## Mus musculus Triap1 – TP53-regulated inhibitor of apoptosis 1 [Q9D8Z2]

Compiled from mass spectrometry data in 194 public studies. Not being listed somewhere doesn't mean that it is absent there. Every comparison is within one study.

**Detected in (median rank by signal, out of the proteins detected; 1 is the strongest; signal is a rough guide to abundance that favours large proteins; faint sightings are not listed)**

neural progenitor cells  #550 of 6300 (1 study)
E0771 cells  #770 of 6000 (1 study)
orthotopic ovarian tumor  #330 of 930 (1 study)
Hoxb8-derived macrophages  #1400 of 5100 (2 studies, 1300 to 1500)
hepatoma cells  #1800 of 8600 (1 study)
immortalized bone marrow-derived macrophages  #1200 of 3200 (2 studies, 970 to 1500)
heart left ventricle  #1500 of 4200 (1 study)
left ventricle  #1700 of 4800 (3 studies, 1200 to 2400)
hepatocytes  #1800 of 5300 (2 studies, 730 to 3000)
mini-oocytes  #2000 of 6000 (1 study)
intestine  #2400 of 7800 (2 studies, 1900 to 3000)
pancreatic cancer cells  #2300 of 7100 (1 study)
large intestine  #2400 of 7300 (1 study)
cortex  #2400 of 6700 (1 study)
gonadal white adipocytes  #2600 of 7600 (1 study)
heart  #2000 of 4500 (14 studies, middle half 1800 to 2700)
small cell lung cancer cells  #2300 of 5700 (1 study)
mIMCD-3 cells  #2200 of 5100 (2 studies, 2100 to 2300)
Y1 cells  #1800 of 3400 (1 study)
activated splenocytes  #2200 of 5000 (1 study)
right ventricle  #2200 of 5000 (2 studies, 1900 to 2500)
sperm  #1600 of 2700 (1 study)
splenic red pulp macrophages  #2600 of 6400 (1 study)
small intestine  #2500 of 6000 (2 studies, 1700 to 3300)
kidney medullary cells  #2100 of 4200 (1 study)
GT1-7 cells  #2100 of 4200 (1 study)
microglia  #2800 of 7400 (2 studies, 2100 to 3600)
intestinal epithelial cells  #2800 of 7300 (1 study)
kidney  #2700 of 6200 (6 studies, 1600 to 4700)
hematopoietic progenitor cells  #2800 of 6600 (1 study)
macrophages  #2700 of 5500 (2 studies, 1500 to 3800)
soleus muscle  #2300 of 3800 (2 studies, 1500 to 3000)
diaphragm  #2900 of 6100 (1 study)
submandibular gland  #2300 of 3900 (1 study)
pluripotent stem cells  #3100 of 7000 (1 study)
ovary  #3400 of 7900 (1 study)
glomerulus  #3200 of 7400 (2 studies, 2400 to 4100)
peritoneal macrophages  #3100 of 6800 (1 study)
striatum  #3000 of 6100 (4 studies, 2200 to 4800)
stomach  #3300 of 7700 (3 studies, 3100 to 4400)
full-grown oocytes  #2500 of 4200 (1 study)
Hepa 1-6 cells  #3400 of 7800 (1 study)
skeletal muscle  #2900 of 5100 (2 studies, 2200 to 3500)
mast cells  #3200 of 6600 (1 study)
cerebral cortex  #3400 of 7000 (5 studies, 2800 to 5000)
thymus  #2400 of 3500 (1 study)
sublingual gland  #2500 of 3900 (1 study)
primary myoblasts  #3200 of 6000 (1 study)
brain endothelial cells  #2700 of 4300 (2 studies, 1900 to 3400)
colon  #4000 of 9400 (2 studies, 3200 to 4800)
peritoneal exudate cells  #2800 of 4700 (1 study)
hippocampus  #3000 of 5400 (10 studies, middle half 2500 to 3200)
colon epithelial cells  #3400 of 6800 (3 studies, 2300 to 3600)
bone marrow-derived macrophages  #3700 of 7800 (3 studies, 1900 to 4300)
kidney glomerulus  #4000 of 8800 (1 study)
prefrontal cortex  #3400 of 6200 (1 study)
T cells  #3700 of 7400 (1 study)
left atrium  #3200 of 5500 (1 study)
CD4+ T cells  #3300 of 5500 (2 studies, 3200 to 3400)
blood progenitor cells  #4000 of 8300 (1 study)
gastrocnemius muscle  #3000 of 4700 (2 studies, 2700 to 3300)
hypothalamus  #3700 of 7100 (3 studies, 2800 to 4200)
epididymal white adipose tissue  #3100 of 4800 (1 study)
liver sinusoidal endothelial cells  #3600 of 6500 (1 study)
spinal cord  #3700 of 6900 (1 study)
cecum  #2900 of 4200 (1 study)
pancreatic islets  #3500 of 5900 (3 studies, 1800 to 4000)
kidney tubules  #3700 of 6600 (1 study)
liver  #3500 of 6100 (24 studies, middle half 3100 to 4100)
CD8+ T cells  #3900 of 7500 (2 studies, 3300 to 4500)
RAW264.7 cells  #3200 of 4900 (1 study)
spleen  #4000 of 7500 (5 studies, 2300 to 4800)
peritoneal mast cells  #3200 of 4700 (1 study)
right atrium  #3400 of 5500 (1 study)
liver-recruited macrophages  #3100 of 4600 (1 study)
skin fibroblasts  #3400 of 5400 (1 study)
pancreatic epithelial cells  #3500 of 5400 (1 study)
colon epithelium (Mus musculus with Citrobacter rodentium)  #3800 of 6300 (1 study)
MIN6 cells  #4300 of 8300 (1 study)
cerebellum  #3700 of 6000 (3 studies, 2200 to 4100)
Ba/F3 cells  #3600 of 5700 (1 study)
fibroblasts  #4300 of 7900 (1 study)
thalamus  #4500 of 8800 (1 study)
spinal cord stem cell cultures  #4300 of 7700 (1 study)
embryonic stem cells  #3700 of 5900 (10 studies, middle half 2600 to 4600)
embryonic cerebral cortex  #3900 of 6200 (2 studies, 3600 to 4300)
BV-2 cells  #4700 of 8100 (1 study)
cortical neurons  #4900 of 8600 (1 study)
gonadal adipose tissue  #4200 of 6400 (1 study)
subcutaneous white adipose tissue  #4100 of 6100 (1 study)
embryo head  #4500 of 7400 (1 study)
brain  #4400 of 6700 (13 studies, middle half 3400 to 4500)
N9 microglia  #4200 of 6300 (1 study)
MutuDC cells  #4300 of 6400 (1 study)
testis  #4600 of 7200 (2 studies, 3500 to 5600)
embryonic fibroblasts  #4800 of 7700 (5 studies, 3800 to 5600)
dorsal root ganglion  #4700 of 7600 (2 studies, 2700 to 6800)
Th2 cells  #4700 of 7200 (1 study)
lung  #4600 of 7000 (7 studies, 1600 to 5200)
NIH-3T3 cells  #4700 of 6800 (1 study)
somites  #5100 of 7500 (1 study)
hippocampal neurons  #5300 of 8000 (1 study)
IMG microglial cells  #5700 of 8100 (1 study)
glomeruli  #6600 of 9700 (1 study)

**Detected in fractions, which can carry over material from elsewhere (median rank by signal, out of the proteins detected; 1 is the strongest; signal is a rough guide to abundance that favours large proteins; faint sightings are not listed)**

liver, mitochondria  #560 of 2000 (1 study)
gonadal white adipocytes, culture medium  #1100 of 6900 (1 study)
cortical neuron soma, soma  #1700 of 5800 (1 study)

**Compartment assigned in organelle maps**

mitochondrion  E14TG2a cells

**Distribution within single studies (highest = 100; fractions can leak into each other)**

left ventricle 100, right ventricle 87, left atrium 23, right atrium 21
lung 100, spleen 42, thymus 34
heart 100, kidney 94, small intestine 89, large intestine 65, down to lung 21

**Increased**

activated vs naive — primary B cells from mouse lymph nodes — quantified only in Activated control (n=3)
voluntary wheel running vs sedentary, female mice at ZT4 — biceps femoris muscle of young mice — 2-fold (n=3)
4 weeks vs 1 week of age — brain of C57BL/6J mice — 1.6-fold (n=9)
intermittent time-restricted feeding vs ad libitum feeding, in wild type — mitochondria isolated from hearts of mice — quantified only in WT TRF (n=4)
Ssbp1 knockout vs control — ultrapure mitochondria isolated from hearts of 17-week-old mice — 2-fold (n=5)
Polrmt knockout vs control — Percoll-purified mitochondria from hearts of mice — 1.6-fold (n=9)
Twnk knockout vs control — Percoll-purified mitochondria from hearts of mice — 1.5-fold (n=3)
wild-type Citrobacter rodentium infection vs uninfected — intestinal epithelial cells isolated from the colon of mice — 1.4-fold (n=2)
4 weeks vs 1 week of age — kidney of C57BL/6J mice — 2.1-fold (n=10)
ischemia-reperfusion injury vs sham, both on control diet — kidney of male mice — 1.8-fold (n=3)
IMT vs vehicle, both on a high-fat diet — liver tissue of adult male C57BL/6N mice on a high-fat diet — 1.7-fold (n=3)
IMT vs vehicle, both on a chow diet — ultrapure mitochondria isolated from liver of adult male C57BL/6N mice on a chow diet — 1.6-fold (n=3)
liver-specific Lonp1 knockout vs wild type — liver of mice — 2.6-fold (n=3)
cold (5 °C) vs thermoneutral (30 °C), 3 weeks — liver of male C57BL/6J mice — 1.6-fold (n=8)
high-fat diet vs low-fat diet — liver of mice — 1.5-fold (n=5)
IL-4 vs untreated — cultured primary mouse mast cells — 1.7-fold (n=4)
IgE and IL-4 vs untreated — cultured primary mouse mast cells — 1.8-fold (n=4)
8F mini-oocytes (day 21) vs in vivo fully grown oocytes — oocyte-like cells (mini-oocytes) induced in culture from mouse embryonic stem cells vs fully grown oocytes collected from ovaries of mice — 1.6-fold (n=3)
cold (5 °C) vs thermoneutral (30 °C), 3 weeks — subcutaneous white adipose tissue of male C57BL/6J mice — quantified only in sWAT cold (n=5)
NHWD870 (4 mg/kg, 3 weeks) vs untreated — testis of six-week-old male C57 mice — 1.4-fold (n=3)

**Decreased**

Myc knockout vs control — splenic follicular B cells from mice, sorted and activated in culture with anti-IgM and IL-4 for 24 h — 2.2-fold (n=3)
48 h of epiblast-like cell induction vs untreated — mouse embryonic stem cells (E14TG2a) differentiated towards epiblast-like cells — 1.7-fold (n=4)
72 h of epiblast-like cell induction vs untreated — mouse embryonic stem cells (E14TG2a) differentiated towards epiblast-like cells — 2.3-fold (n=4)
epiblast-like cells (48 h differentiation) vs naive embryonic stem cells, both wild type — epiblast-like cells differentiated for 48 h from mouse J1 embryonic stem cells vs naive mouse J1 embryonic stem cells cultured in 2i/LIF — 1.8-fold (n=3)
cyclopiazonic acid (36 h) vs untreated — cranial motor neurons induced from mouse embryonic stem cells — 1.8-fold (n=2)
CMTR1 conditional knockout (Emx1-Cre) vs wild type — hippocampus of 10-week-old male mice — 2.3-fold (n=4)
transfected Kdo2-lipid A (1 ng/mL, 24 h) vs untreated — immortalized bone-marrow-derived macrophages from mice — quantified only in Untreated (n=3)
ischemia-reperfusion injury vs sham, both on methionine-deprived diet — kidney of male mice — 4.4-fold (n=3)
postnatal day 5 vs day 2 — oocytes isolated from mouse ovaries — 2.2-fold (n=6)
beta-cell Vps41 knockout vs floxed control — pancreatic islets of female mice — 2.6-fold (n=3)
24 h 2D culture of primary hepatocytes vs whole liver — primary hepatocytes isolated from liver of adult male C57BL/6NTac mice and 2D-cultured vs liver of adult male C57BL/6NTac mice — 1.9-fold (n=8)
round spermatids vs late diplotene spermatocytes — sorted male germ cells from mouse testis — 1.6-fold (n=3)
early pachytene vs zygotene spermatocytes — sorted male germ cells from mouse testis — 1.5-fold (n=3)

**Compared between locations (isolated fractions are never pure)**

left atrium vs left ventricle — heart tissue of mice — 4.3-fold lower (n=3)
lung vs kidney — Mus musculus — quantified only in lung (n=3)
right atrium vs right ventricle — heart tissue of mice — 4-fold lower (n=3)